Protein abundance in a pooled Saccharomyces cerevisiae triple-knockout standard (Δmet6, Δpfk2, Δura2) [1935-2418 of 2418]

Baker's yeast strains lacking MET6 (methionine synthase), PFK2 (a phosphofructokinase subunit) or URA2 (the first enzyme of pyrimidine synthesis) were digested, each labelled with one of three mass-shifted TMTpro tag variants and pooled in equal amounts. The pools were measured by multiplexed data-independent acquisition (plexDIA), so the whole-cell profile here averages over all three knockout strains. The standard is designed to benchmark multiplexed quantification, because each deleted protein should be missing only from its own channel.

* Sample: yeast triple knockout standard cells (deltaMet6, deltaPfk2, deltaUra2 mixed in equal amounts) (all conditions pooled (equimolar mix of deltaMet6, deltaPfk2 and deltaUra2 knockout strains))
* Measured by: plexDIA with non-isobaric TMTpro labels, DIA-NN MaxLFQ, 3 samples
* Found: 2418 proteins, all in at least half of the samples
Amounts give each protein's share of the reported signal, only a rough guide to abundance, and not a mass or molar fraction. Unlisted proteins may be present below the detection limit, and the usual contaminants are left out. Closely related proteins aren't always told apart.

symbol,protein_name,abundance (ppm),seen_in
RTF1,RNA polymerase-associated protein RTF1,10,3/3
YNR064C,Uncharacterized hydrolase YNR064C,10,3/3
MGR1,Mitochondrial inner membrane i-AAA protease supercomplex subunit MGR1,9.9,3/3
DRS1,ATP-dependent RNA helicase DRS1,9.9,3/3
NUP53,Nucleoporin NUP53,9.9,3/3
MAM3,Protein MAM3,9.8,3/3
TMA64,Translation machinery-associated protein 64,9.8,3/3
FAD1,Flavin adenine dinucleotide synthase,9.8,3/3
ARF3,ADP-ribosylation factor 3,9.8,3/3
SIS2,Phosphopantothenoylcysteine decarboxylase subunit SIS2,9.8,3/3
NOP14,Nucleolar complex protein 14,9.8,3/3
AFG1,Protein AFG1,9.7,3/3
MVP1,Sorting nexin MVP1,9.7,3/3
BFR2,Protein BFR2,9.7,3/3
RAT1,5'-3' exoribonuclease 2,9.6,3/3
HPM1,Histidine protein methyltransferase 1,9.5,3/3
MTR10,mRNA transport regulator MTR10,9.5,3/3
MON2,Protein MON2,9.5,3/3
YVH1,Tyrosine-protein phosphatase YVH1,9.5,3/3
IXR1,Intrastrand cross-link recognition protein,9.5,3/3
IMP2',Sugar utilization regulatory protein IMP2,9.4,3/3
UBX2,UBX domain-containing protein 2,9.4,3/3
GRS2,Glycine--tRNA ligase 2,9.4,3/3
MOT2,General negative regulator of transcription subunit 4,9.3,3/3
PEX25,Peroxisomal membrane protein PEX25,9.2,3/3
SSF1,Ribosome biogenesis protein SSF1,9.2,3/3
GLY1,Low specificity L-threonine aldolase,9.2,3/3
HDA1,Histone deacetylase HDA1,9.1,3/3
RSC4,Chromatin structure-remodeling complex subunit RSC4,9.1,3/3
MET22,"3'(2'),5'-bisphosphate nucleotidase",9.1,3/3
UTH1,Probable secreted beta-glucosidase UTH1,9,3/3
YPR089W,Dilute domain-containing protein YPR089W,9,3/3
BMS1,Ribosome biogenesis protein BMS1,9,3/3
RUD3,GRIP domain-containing protein RUD3,9,3/3
RMD5,E3 ubiquitin-protein ligase RMD5,9,3/3
NUP84,Nucleoporin NUP84,8.9,3/3
AIM23,"Altered inheritance of mitochondria protein 23, mitochondrial",8.9,3/3
IRA2,Inhibitory regulator protein IRA2,8.9,2/3
REP2,Partitioning protein REP2,8.9,3/3
ATG20,Autophagy-related protein 20,8.7,3/3
PEX14,Peroxisomal membrane protein PEX14,8.7,3/3
ENP1,Essential nuclear protein 1,8.7,3/3
FAA3,Long-chain-fatty-acid--CoA ligase 3,8.7,3/3
CDC123,Translation initiation factor eIF2 assembly protein,8.6,3/3
YJL070C,Inactive deaminase YJL070C,8.6,3/3
PUF4,Pumilio homology domain family member 4,8.5,3/3
RRP3,ATP-dependent rRNA helicase RRP3,8.5,3/3
CNB1,Calcineurin subunit B,8.5,3/3
BNA4,Kynurenine 3-monooxygenase,8.5,3/3
GBP2,Serine/arginine (SR)-type shuttling mRNA binding protein GBP2,8.5,3/3
ZNG1,Zinc-regulated GTPase metalloprotein activator 1,8.4,3/3
NMD2,Nonsense-mediated mRNA decay protein 2,8.4,3/3
FMS1,Polyamine oxidase FMS1,8.4,3/3
IMD2,Inosine-5'-monophosphate dehydrogenase 2,8.4,3/3
MPD1,Protein disulfide-isomerase MPD1,8.4,3/3
LPX1,Peroxisomal membrane protein LPX1,8.4,3/3
YPL247C,WD repeat-containing protein YPL247C,8.4,3/3
STR2,Cystathionine gamma-synthase,8.3,3/3
RMT2,Protein arginine N-methyltransferase 2,8.3,3/3
RTT10,tRNA (34-2'-O)-methyltransferase regulator RTT10,8.3,3/3
OCA5,Oxidant-induced cell-cycle arrest protein 5,8.3,3/3
BOL2,BolA-like protein 2,8.3,3/3
PMT3,Dolichyl-phosphate-mannose--protein mannosyltransferase 3,8.3,3/3
OMA1,Mitochondrial metalloendopeptidase OMA1,8.2,3/3
LDH1,Lipid droplet hydrolase 1,8.2,3/3
MRP49,Large ribosomal subunit protein mL61,8.2,3/3
HGH1,Protein HGH1,8.2,3/3
NEO1,Phospholipid-transporting ATPase NEO1,8.2,3/3
APJ1,J domain-containing protein APJ1,8.1,3/3
CDC9,DNA ligase 1,8.1,3/3
VHS3,Phosphopantothenoylcysteine decarboxylase subunit VHS3,8.1,3/3
ETP1,RING finger protein ETP1,8.1,3/3
MAK11,Protein MAK11,8.1,3/3
PBP1,PAB1-binding protein 1,8,3/3
LOT6,NAD(P)H-dependent FMN reductase LOT6,8,3/3
MCT1,"Malonyl CoA-acyl carrier protein transacylase, mitochondrial",8,3/3
STE11,Serine/threonine-protein kinase STE11,8,3/3
YDR248C,Probable gluconokinase,7.9,3/3
TRM5,tRNA (guanine(37)-N(1))-methyltransferase,7.9,3/3
RXT3,Transcriptional regulatory protein RXT3,7.9,3/3
FCP1,RNA polymerase II subunit A C-terminal domain phosphatase,7.9,3/3
YPQ1,Vacuolar lysine transporter YPQ1,7.8,3/3
SRB4,Mediator of RNA polymerase II transcription subunit 17,7.8,3/3
SEC3,Exocyst complex component SEC3,7.7,3/3
MRPL9,Large ribosomal subunit protein uL3m,7.7,3/3
TRM44,tRNA (uracil-O(2)-)-methyltransferase,7.7,3/3
APL5,AP-3 complex subunit delta,7.7,3/3
MFT1,THO complex subunit MFT1,7.7,3/3
MRPL1,Large ribosomal subunit protein uL1m,7.6,3/3
MDS3,Negative regulator of sporulation MDS3,7.6,3/3
YBP1,YAP1-binding protein 1,7.6,3/3
YER152C,Uncharacterized protein YER152C,7.5,3/3
TFB2,General transcription and DNA repair factor IIH subunit TFB2,7.5,3/3
YGL108C,Uncharacterized protein YGL108C,7.5,3/3
LRP1,Exosome complex protein LRP1,7.5,3/3
FMP23,"Protein FMP23, mitochondrial",7.4,3/3
SAP190,SIT4-associating protein SAP190,7.4,3/3
YMR124W,Uncharacterized protein YMR124W,7.4,3/3
MAK21,Ribosome biogenesis protein MAK21,7.3,3/3
GPI17,GPI transamidase component GPI17,7.3,3/3
OST6,Dolichyl-diphosphooligosaccharide--protein glycosyltransferase subunit OST6,7.3,3/3
SOF1,Protein SOF1,7.3,3/3
TOA2,Transcription initiation factor IIA subunit 2,7.3,3/3
NCA2,Nuclear control of ATPase protein 2,7.2,3/3
RIM11,Serine/threonine-protein kinase RIM11/MSD1,7.2,3/3
TMA23,Protein TMA23,7.2,3/3
GPN3,GPN-loop GTPase 3,7.2,3/3
ENP2,Ribosome biogenesis protein ENP2,7.1,3/3
RPB9,DNA-directed RNA polymerase II subunit RPB9,7.1,3/3
TLG2,t-SNARE affecting a late Golgi compartment protein 2,7.1,3/3
UTP22,U3 small nucleolar RNA-associated protein 22,7.1,3/3
UTP21,U3 small nucleolar RNA-associated protein 21,7,3/3
ODC2,Mitochondrial 2-oxodicarboxylate carrier 2,7,3/3
RRP43,Exosome complex component RRP43,7,3/3
MRPL6,Large ribosomal subunit protein uL6m,7,3/3
CST26,2-acyl-1-lysophosphatidylinositol acyltransferase,6.9,3/3
PKH1,Serine/threonine-protein kinase PKH1,6.8,3/3
QCR10,"Cytochrome b-c1 complex subunit 10, mitochondrial",6.8,3/3
BRE1,E3 ubiquitin-protein ligase BRE1,6.8,3/3
OMS1,"Methyltransferase OMS1, mitochondrial",6.8,3/3
DIG1,Down-regulator of invasive growth 1,6.8,3/3
SCW10,Probable family 17 glucosidase SCW10,6.8,3/3
PPX1,Polyphosphatase,6.7,3/3
AIM3,Altered inheritance of mitochondria protein 3,6.7,3/3
COG6,Conserved oligomeric Golgi complex subunit 6,6.7,3/3
IES2,Ino eighty subunit 2,6.7,3/3
YHR045W,Putative uncharacterized protein YHR045W,6.7,3/3
NAM7,ATP-dependent helicase NAM7,6.6,3/3
JIP5,WD repeat-containing protein JIP5,6.6,3/3
"DUR1,2",Urea amidolyase,6.6,3/3
PAH1,Phosphatidic acid phosphohydrolase 1,6.6,3/3
STE13,Dipeptidyl aminopeptidase A,6.6,3/3
MLP1,Protein MLP1,6.6,3/3
GAC1,Serine/threonine-protein phosphatase 1 regulatory subunit GAC1,6.6,3/3
TIM12,Mitochondrial import inner membrane translocase subunit TIM12,6.5,3/3
PHO13,4-nitrophenylphosphatase,6.5,3/3
PSH1,RING finger protein PSH1,6.5,3/3
VBA4,Vacuolar basic amino acid transporter 4,6.5,3/3
PSD1,"Phosphatidylserine decarboxylase proenzyme 1, mitochondrial",6.5,3/3
PKP2,"[Pyruvate dehydrogenase (acetyl-transferring)] kinase 2, mitochondrial",6.4,3/3
NPL6,Chromatin structure-remodeling complex subunit RSC7,6.4,3/3
DUF1,DUB-associated factor 1,6.4,3/3
MRPS17,Small ribosomal subunit protein uS17m,6.3,3/3
TRM732,tRNA (32-2'-O)-methyltransferase regulator TRM732,6.3,3/3
RPC19,DNA-directed RNA polymerases I and III subunit RPAC2,6.2,3/3
DBP9,ATP-dependent RNA helicase DBP9,6.2,3/3
ATG21,Autophagy-related protein 21,6.2,3/3
RBA50,RNA polymerase II-associated protein RBA50,6.1,3/3
YGR126W,Uncharacterized protein YGR126W,6.1,3/3
IES3,Ino eighty subunit 3,6.1,3/3
DUS3,tRNA-dihydrouridine(47) synthase [NAD(P)(+)],6.1,3/3
ESBP6,Uncharacterized transporter ESBP6,6.1,3/3
LTV1,Protein LTV1,6.1,3/3
VID28,GID complex subunit 5,6,3/3
UTP8,U3 small nucleolar RNA-associated protein 8,6,3/3
KTI12,Protein KTI12,6,3/3
TRS31,Trafficking protein particle complex subunit 31,5.9,3/3
YER034W,Uncharacterized protein YER034W,5.9,3/3
PEX29,Peroxisomal membrane protein PEX29,5.9,3/3
PHO11,Acid phosphatase PHO11,5.9,3/3
RQC1,Ribosome quality control complex subunit 1,5.9,3/3
SNQ2,Protein SNQ2,5.8,3/3
SEC1,Protein transport protein SEC1,5.7,3/3
NAT3,N-terminal acetyltransferase B complex catalytic subunit NAT3,5.7,3/3
NOG1,Nucleolar GTP-binding protein 1,5.7,3/3
MDR1,GTPase-activating protein GYP2,5.7,3/3
MRPL3,Large ribosomal subunit protein mL44,5.7,3/3
NUP1,Nucleoporin NUP1,5.7,3/3
SHQ1,Protein SHQ1,5.7,3/3
SGM1,Protein SGM1,5.7,3/3
OAR1,3-oxoacyl-[acyl-carrier-protein] reductase,5.6,3/3
KIN2,Serine/threonine-protein kinase KIN2,5.6,3/3
GYL1,Probable GTPase-activating protein GYL1,5.6,3/3
UTP4,U3 small nucleolar RNA-associated protein 4,5.5,3/3
NOP12,Nucleolar protein 12,5.5,3/3
GPC1,Glycerophosphocholine acyltransferase 1,5.5,3/3
SEC2,Rab guanine nucleotide exchange factor SEC2,5.5,3/3
UTP6,U3 small nucleolar RNA-associated protein 6,5.5,3/3
LGE1,Transcriptional regulatory protein LGE1,5.5,3/3
MYO4,Myosin-4,5.5,3/3
MRPL38,Large ribosomal subunit protein uL14m,5.4,3/3
ATG26,Sterol 3-beta-glucosyltransferase,5.3,3/3
YCR051W,Ankyrin repeat-containing protein YCR051W,5.3,3/3
NBR9,Endonuclease NBR9,5.3,3/3
DUG2,Probable di- and tripeptidase DUG2,5.3,3/3
RIX7,Ribosome biogenesis ATPase RIX7,5.3,3/3
MIT1,Transcriptional regulator MIT1,5.3,3/3
AST1,Protein AST1,5.3,3/3
ANP1,Mannan polymerase II complex ANP1 subunit,5.3,3/3
GEA2,ARF guanine-nucleotide exchange factor 2,5.2,3/3
YDL199C,Putative metabolite transport protein YDL199C,5.2,3/3
HEH2,Inner nuclear membrane protein HEH2,5.2,3/3
RTT106,Histone chaperone RTT106,5.2,3/3
NPP1,Ectonucleotide pyrophosphatase/phosphodiesterase 1,5.2,3/3
SUA5,Threonylcarbamoyl-AMP synthase,5.2,3/3
SUA7,Transcription initiation factor IIB,5.2,3/3
MPP10,U3 small nucleolar RNA-associated protein MPP10,5.1,3/3
SEC8,Exocyst complex component SEC8,5.1,3/3
PKC1,Protein kinase C-like 1,5.1,3/3
RTC5,Restriction of telomere capping protein 5,5.1,3/3
EXG2,"Glucan 1,3-beta-glucosidase 2",5,3/3
YCL012C,UPF0357 protein YCL012C,4.9,3/3
INO80,Chromatin-remodeling ATPase INO80,4.9,3/3
COX11,"Cytochrome c oxidase assembly protein COX11, mitochondrial",4.9,3/3
YNL108C,Uncharacterized protein YNL108C,4.9,3/3
JAC1,"J-type co-chaperone JAC1, mitochondrial",4.9,3/3
NMD5,Nonsense-mediated mRNA decay protein 5,4.9,3/3
CDC24,Cell division control protein 24,4.8,3/3
NUT1,Mediator of RNA polymerase II transcription subunit 5,4.8,3/3
RFC4,Replication factor C subunit 4,4.8,3/3
RSC30,Chromatin structure-remodeling complex protein RSC30,4.8,3/3
OLE1,Acyl-CoA desaturase 1,4.8,3/3
ECM10,"Heat shock protein SSC3, mitochondrial",4.8,3/3
CDC40,Pre-mRNA-processing factor 17,4.8,3/3
BRR2,Pre-mRNA-splicing helicase BRR2,4.8,3/3
SRO7,Lethal(2) giant larvae protein homolog SRO7,4.8,3/3
YLR271W,Uncharacterized protein YLR271W,4.8,3/3
CKS1,Cyclin-dependent kinases regulatory subunit,4.8,3/3
NMA111,Pro-apoptotic serine protease NMA111,4.8,3/3
STB3,Protein STB3,4.7,3/3
CPD1,"2',3'-cyclic-nucleotide 3'-phosphodiesterase",4.7,3/3
YLR419W,Putative ATP-dependent RNA helicase YLR419W,4.6,3/3
RSC2,Chromatin structure-remodeling complex subunit RSC2,4.6,3/3
RRP40,Exosome complex component RRP40,4.6,3/3
MRN1,RNA-binding protein MRN1,4.6,3/3
GDA1,Guanosine-diphosphatase,4.5,3/3
VAM7,Vacuolar morphogenesis protein 7,4.5,3/3
YMR206W,Uncharacterized protein YMR206W,4.5,3/3
ATG18,Autophagy-related protein 18,4.5,3/3
PHO8,Repressible alkaline phosphatase,4.4,3/3
RSC6,Chromatin structure-remodeling complex protein RSC6,4.4,3/3
VPS17,Vacuolar protein sorting-associated protein 17,4.4,3/3
UTP13,U3 small nucleolar RNA-associated protein 13,4.4,3/3
PTC4,Protein phosphatase 2C homolog 4,4.4,3/3
DRS2,Phospholipid-transporting ATPase DRS2,4.3,3/3
SPT15,TATA-box-binding protein,4.2,3/3
ABD1,mRNA cap guanine-N(7) methyltransferase,4.2,3/3
PPZ2,Serine/threonine-protein phosphatase PP-Z2,4.2,3/3
DBP8,ATP-dependent RNA helicase DBP8,4.2,3/3
AVL9,Late secretory pathway protein AVL9,4.2,3/3
ATP16,"ATP synthase subunit delta, mitochondrial",4.1,3/3
EXO84,Exocyst complex component EXO84,4.1,3/3
PDE1,"3',5'-cyclic-nucleotide phosphodiesterase 1",4.1,3/3
SHE4,SWI5-dependent HO expression protein 4,4.1,3/3
ANR2,Uncharacterized protein ANR2,4.1,3/3
JSN1,Protein JSN1,4,3/3
IMP3,U3 small nucleolar ribonucleoprotein protein IMP3,4,3/3
RNA14,mRNA 3'-end-processing protein RNA14,4,3/3
MRP20,Large ribosomal subunit protein uL23m,4,3/3
APM3,AP-3 complex subunit mu,4,3/3
ERP3,Protein ERP3,4,3/3
YPP1,Cargo-transport protein YPP1,4,3/3
RRP6,Exosome complex exonuclease RRP6,4,3/3
GSC2,"1,3-beta-glucan synthase component GSC2",4,3/3
GPI13,GPI ethanolamine phosphate transferase 3,4,3/3
ABZ2,Aminodeoxychorismate lyase,3.9,3/3
PHO23,Transcriptional regulatory protein PHO23,3.9,3/3
CIA1,Cytosolic iron-sulfur protein assembly protein 1,3.9,3/3
SIL1,Nucleotide exchange factor SIL1,3.9,3/3
ERG27,3-keto-steroid reductase ERG27,3.9,3/3
YPT53,GTP-binding protein YPT53,3.8,3/3
FET5,Iron transport multicopper oxidase FET5,3.8,3/3
MCM6,DNA replication licensing factor MCM6,3.8,3/3
PET54,Protein PET54,3.8,3/3
ENV10,SRP-independent targeting protein 2,3.8,3/3
SRY1,L-threo-3-hydroxyaspartate ammonia-lyase,3.8,3/3
SIN4,Mediator of RNA polymerase II transcription subunit 16,3.8,3/3
MEU1,S-methyl-5'-thioadenosine phosphorylase,3.8,3/3
SNF5,SWI/SNF chromatin-remodeling complex subunit SNF5,3.7,3/3
SPG5,Stationary phase protein 5,3.7,3/3
GTB1,Glucosidase 2 subunit beta,3.7,3/3
GPN2,GPN-loop GTPase 2,3.7,3/3
VAC14,Vacuole morphology and inheritance protein 14,3.6,3/3
ADA2,SAGA complex subunit ADA2,3.6,3/3
DAL7,Malate synthase 2,3.6,3/3
RAD27,Flap endonuclease 1,3.6,3/3
YPK2,Serine/threonine-protein kinase YPK2/YKR2,3.6,3/3
MRPL24,Large ribosomal subunit protein bL28m,3.6,3/3
DSF1,Mannitol dehydrogenase DSF1,3.5,3/3
BNA7,Kynurenine formamidase,3.5,3/3
EFR3,Protein EFR3,3.4,3/3
MNN10,"Probable alpha-1,6-mannosyltransferase MNN10",3.4,3/3
YPS6,Aspartic proteinase yapsin-6,3.4,3/3
PSR1,Phosphatase PSR1,3.3,3/3
NOP53,Ribosome biogenesis protein NOP53,3.3,3/3
UTP5,U3 small nucleolar RNA-associated protein 5,3.3,3/3
COQ3,"Ubiquinone biosynthesis O-methyltransferase, mitochondrial",3.3,3/3
PSR2,Probable phosphatase PSR2,3.3,3/3
YPT10,GTP-binding protein YPT10,3.2,3/3
YBR225W,Uncharacterized protein YBR225W,3.2,3/3
RPO31,DNA-directed RNA polymerase III subunit RPC1,3.2,3/3
CHO1,CDP-diacylglycerol--serine O-phosphatidyltransferase,3.2,3/3
COQ9,"Ubiquinone biosynthesis protein COQ9, mitochondrial",3.2,3/3
RKR1,E3 ubiquitin-protein ligase listerin,3.2,3/3
NBP2,NAP1-binding protein 2,3.1,3/3
POP1,Ribonucleases P/MRP protein subunit POP1,3.1,3/3
IOC3,ISWI one complex protein 3,3.1,3/3
CCL1,Cyclin CCL1,3.1,3/3
TCD2,tRNA threonylcarbamoyladenosine dehydratase 2,3.1,2/3
HOS3,Histone deacetylase HOS3,3.1,3/3
GAL83,SNF1 protein kinase subunit beta-3,3.1,3/3
PIB2,Glutamine sensor PIB2,3.1,3/3
IMP4,U3 small nucleolar ribonucleoprotein protein IMP4,3.1,3/3
YHR122W,MIP18 family protein YHR122W,3.1,3/3
RRP9,Ribosomal RNA-processing protein 9,3.1,3/3
POC4,Proteasome chaperone 4,3.1,3/3
IRC15,Increased recombination centers protein 15,3,3/3
LDO45,Lipid droplet organization protein LDO45,3,3/3
ATP10,Mitochondrial ATPase complex subunit ATP10,3,3/3
CDC36,General negative regulator of transcription subunit 2,3,3/3
NUP85,Nucleoporin NUP85,3,3/3
PPM1,Leucine carboxyl methyltransferase 1,3,3/3
HEM4,Uroporphyrinogen-III synthase,2.9,3/3
TMA46,Translation machinery-associated protein 46,2.9,3/3
PRI1,DNA primase small subunit,2.9,2/3
TFC7,Transcription factor tau 55 kDa subunit,2.9,3/3
MSF1,"Phenylalanine--tRNA ligase, mitochondrial",2.9,3/3
BUD6,Bud site selection protein 6,2.9,3/3
MMM1,Maintenance of mitochondrial morphology protein 1,2.9,3/3
IVY1,Protein IVY1,2.9,3/3
RSM25,Small ribosomal subunit protein mS23,2.9,2/3
MRPL22,Large ribosomal subunit protein uL22m,2.8,3/3
SSL2,General transcription and DNA repair factor IIH helicase/translocase subunit XPB/SSL2,2.7,3/3
APL3,AP-2 complex subunit alpha,2.7,3/3
INP52,Polyphosphatidylinositol phosphatase INP52,2.6,3/3
AIM10,"Probable proline--tRNA ligase, mitochondrial",2.6,3/3
EGH1,Ergosteryl-beta-glucosidase,2.6,3/3
PTP1,Tyrosine-protein phosphatase 1,2.6,3/3
CIC1,Proteasome-interacting protein CIC1,2.6,3/3
TGL4,Triacylglycerol lipase 4,2.6,3/3
SKY1,Serine/threonine-protein kinase SKY1,2.6,3/3
SET5,Histone-lysine N-methyltransferase SET5,2.6,3/3
FTR1,Plasma membrane iron permease,2.6,3/3
ATG13,Autophagy-related protein 13,2.5,3/3
AFG2,ATPase family gene 2 protein,2.5,3/3
ESC1,Silent chromatin protein ESC1,2.5,3/3
NRK1,Nicotinamide riboside kinase,2.5,3/3
SYH1,SMY2 homolog 2,2.5,3/3
GEP4,"Phosphatidylglycerophosphatase GEP4, mitochondrial",2.5,3/3
PET191,Mitochondrial protein PET191,2.4,3/3
HSM3,DNA mismatch repair protein HSM3,2.4,3/3
SMC3,Structural maintenance of chromosomes protein 3,2.4,3/3
YOR283W,Broad-specificity phosphatase YOR283W,2.4,3/3
TFC1,Transcription factor tau 95 kDa subunit,2.4,3/3
SSL1,General transcription and DNA repair factor IIH subunit SSL1,2.4,3/3
SMC1,Structural maintenance of chromosomes protein 1,2.4,3/3
BIM1,Protein BIM1,2.4,3/3
NOP16,Nucleolar protein 16,2.4,3/3
BNI5,Bud neck protein 5,2.3,3/3
VTC5,Vacuole transporter chaperone complex subunit 5,2.3,3/3
TBF1,Protein TBF1,2.3,3/3
RSC3,Chromatin structure-remodeling complex protein RSC3,2.3,3/3
APL1,AP-2 complex subunit beta,2.3,3/3
BET2,Geranylgeranyl transferase type-2 subunit beta,2.3,3/3
FLC2,Flavin carrier protein 2,2.3,3/3
TRM2,tRNA (uracil(54)-C(5))-methyltransferase,2.2,3/3
MLP2,Protein MLP2,2.2,3/3
AIM25,Altered inheritance rate of mitochondria protein 25,2.2,2/3
GTT3,Glutathione transferase 3,2.2,3/3
YLR287C,Uncharacterized protein YLR287C,2.2,3/3
TIP20,Protein transport protein TIP20,2.2,3/3
LEM3,Phospholipid-transporting ATPase accessory subunit LEM3,2.1,3/3
USO1,Intracellular protein transport protein USO1,2.1,3/3
ZRT3,Zinc-regulated transporter 3,2.1,3/3
YAP1,AP-1-like transcription factor YAP1,2.1,3/3
SNA4,Protein SNA4,2.1,3/3
MRS6,Rab proteins geranylgeranyltransferase component A,2,3/3
TYW3,tRNA wybutosine-synthesizing protein 3,2,3/3
GLE2,mRNA export factor GLE2,2,3/3
CDC14,Tyrosine-protein phosphatase CDC14,2,3/3
TFB3,RNA polymerase II transcription factor B subunit 3,2,3/3
SHE3,SWI5-dependent HO expression protein 3,2,3/3
RPC82,DNA-directed RNA polymerase III subunit RPC3,2,3/3
TRM12,tRNA wybutosine-synthesizing protein 2,1.9,3/3
COG8,Conserved oligomeric Golgi complex subunit 8,1.9,3/3
UTP18,U3 small nucleolar RNA-associated protein 18,1.9,3/3
PDS5,Sister chromatid cohesion protein PDS5,1.9,3/3
YMR160W,Uncharacterized protein YMR160W,1.9,3/3
SEC5,Exocyst complex component SEC5,1.8,3/3
PAM1,Protein PAM1,1.8,3/3
MRPL20,Large ribosomal subunit protein mL58,1.8,3/3
CHO2,Phosphatidylethanolamine N-methyltransferase,1.8,3/3
IMO32,Probable alcohol acetyltransferase,1.8,3/3
ATG17,Autophagy-related protein 17,1.8,3/3
PDC5,Pyruvate decarboxylase isozyme 2,1.7,3/3
KNS1,Dual specificity protein kinase KNS1,1.7,3/3
LOS1,Exportin-T,1.7,3/3
HER1,HMG2-induced ER-remodeling protein 1,1.7,3/3
TAF10,SAGA complex/transcription factor TFIID complex subunit TAF10,1.7,3/3
BEM1,Bud emergence protein 1,1.7,3/3
ASG1,Activator of stress genes 1,1.6,3/3
ACO2,"Homocitrate dehydratase, mitochondrial",1.6,3/3
NHP10,Non-histone protein 10,1.6,3/3
RIC1,Guanine nucleotide exchange factor subunit RIC1,1.6,3/3
IES1,Ino eighty subunit 1,1.6,3/3
TAF1,Transcription initiation factor TFIID subunit 1,1.5,3/3
CCA1,"CCA tRNA nucleotidyltransferase, mitochondrial",1.5,3/3
MIX23,Mitochondrial intermembrane space cysteine motif-containing protein MIX23,1.5,3/3
DBP10,ATP-dependent RNA helicase DBP10,1.5,3/3
LSM5,LSM complex subunit LSM5,1.5,3/3
GCN2,eIF-2-alpha kinase GCN2,1.5,3/3
JIP4,Uncharacterized protein JIP4,1.5,2/3
CTO1,Cold tolerance protein 1,1.5,3/3
ASM4,Nucleoporin ASM4,1.4,3/3
FUN30,ATP-dependent helicase FUN30,1.4,3/3
SNU114,Pre-mRNA-splicing factor SNU114,1.4,3/3
MBR1,Mitochondrial biogenesis regulation protein 1,1.4,3/3
KEL2,Kelch repeat-containing protein 2,1.4,2/3
SEC15,Exocyst complex component SEC15,1.4,3/3
YCR016W,Uncharacterized protein YCR016W,1.4,3/3
RAD52,DNA repair and recombination protein RAD52,1.4,3/3
NOP8,60S ribosome subunit biogenesis protein NOP8,1.3,3/3
SFH1,Chromatin structure-remodeling complex subunit SFH1,1.3,3/3
YML020W,Uncharacterized protein YML020W,1.3,3/3
MSH6,DNA mismatch repair protein MSH6,1.3,3/3
PAN3,PAN2-PAN3 deadenylation complex subunit PAN3,1.3,3/3
DCP1,mRNA-decapping enzyme subunit 1,1.3,3/3
THO2,THO complex subunit 2,1.3,3/3
HSV2,SVP1-like protein 2,1.3,3/3
SET3,SET domain-containing protein 3,1.2,3/3
DNF1,Phospholipid-transporting ATPase DNF1,1.2,3/3
PNG1,Peptide-N(4)-(N-acetyl-beta-glucosaminyl)asparagine amidase,1.2,3/3
AIM32,Altered inheritance of mitochondria protein 32,1.2,3/3
RHO4,GTP-binding protein RHO4,1.2,3/3
XBP1,Transcriptional repressor XBP1,1.1,3/3
BMT5,25S rRNA (uridine(2634)-N(3))-methyltransferase,1.1,3/3
BRE2,COMPASS component BRE2,1.1,3/3
USE1,Protein transport protein USE1,1.1,3/3
MTF2,Mitochondrial translation factor 2,1.1,3/3
PKH2,Serine/threonine-protein kinase PKH2,1.1,3/3
CDC31,Cell division control protein 31,1,3/3
PCL8,PHO85 cyclin-8,1,3/3
IML1,Vacuolar membrane-associated protein IML1,1,3/3
TAF9,SAGA complex/transcription factor TFIID complex subunit TAF9,1,3/3
KOG1,Target of rapamycin complex 1 subunit KOG1,1,3/3
SMY2,Protein SMY2,0.98,3/3
COG4,Conserved oligomeric Golgi complex subunit 4,0.95,3/3
HUA1,Proline-rich protein HUA1,0.94,3/3
ADR1,Regulatory protein ADR1,0.93,3/3
FPS1,Glycerol uptake/efflux facilitator protein,0.92,3/3
VMS1,tRNA endonuclease VMS1,0.91,3/3
STE12,Protein STE12,0.9,3/3
RAD53,Serine/threonine-protein kinase RAD53,0.9,3/3
AGP1,General amino acid permease AGP1,0.88,3/3
MNR2,Manganese resistance protein MNR2,0.87,3/3
RPH1,DNA damage-responsive transcriptional repressor RPH1,0.82,3/3
RNY1,Ribonuclease T2-like,0.79,3/3
RET1,DNA-directed RNA polymerase III subunit RPC2,0.77,3/3
SLF1,Protein SLF1,0.76,3/3
BUD27,Bud site selection protein 27,0.73,3/3
YKU70,ATP-dependent DNA helicase II subunit 1,0.66,3/3
SED5,Integral membrane protein SED5,0.64,3/3
FIP1,Pre-mRNA polyadenylation factor FIP1,0.62,3/3
TAF7,Transcription initiation factor TFIID subunit 7,0.6,3/3
YSH1,Endoribonuclease YSH1,0.59,3/3
DAL81,Transcriptional activator protein DAL81,0.56,3/3
PCL7,PHO85 cyclin-7,0.54,3/3
SMM1,tRNA-dihydrouridine(20) synthase [NAD(P)+],0.49,3/3
KAP122,Importin beta-like protein KAP122,0.46,3/3
PEX22,Peroxisome assembly protein 22,0.44,3/3
DUO1,DASH complex subunit DUO1,0.44,3/3
MSW1,"Tryptophan--tRNA ligase, mitochondrial",0.39,3/3
FTH1,Iron transporter FTH1,0.37,3/3
YDR090C,Uncharacterized membrane protein YDR090C,0.37,2/3
DBP6,ATP-dependent RNA helicase DBP6,0.37,3/3
SEA4,SEH-associated protein 4,0.36,3/3
GCN5,Histone acetyltransferase GCN5,0.36,3/3
MED1,Mediator of RNA polymerase II transcription subunit 1,0.36,3/3
SHY1,Cytochrome oxidase assembly protein SHY1,0.35,3/3
TAO3,Cell morphogenesis protein PAG1,0.32,3/3
MRH4,"ATP-dependent RNA helicase MRH4, mitochondrial",0.32,2/3
RSR1,Ras-related protein RSR1,0.31,3/3
MDV1,Mitochondrial division protein 1,0.31,3/3
SIR3,Regulatory protein SIR3,0.29,3/3
LEA1,U2 small nuclear ribonucleoprotein A',0.27,3/3
SUM1,Suppressor of mar1-1 protein,0.24,3/3
YJL049W,Uncharacterized protein YJL049W,0.21,2/3
RAD2,DNA repair protein RAD2,0.2,3/3
PCT1,Choline-phosphate cytidylyltransferase,0.2,3/3
FYV8,Protein FYV8,0.2,3/3
IBA57,"Iron-sulfur cluster assembly factor IBA57, mitochondrial",0.16,3/3
YVC1,Calcium channel YVC1,0.14,3/3
SLH1,RQC trigger complex helicase SLH1,0.14,3/3
DIG2,Down-regulator of invasive growth 2,0.11,3/3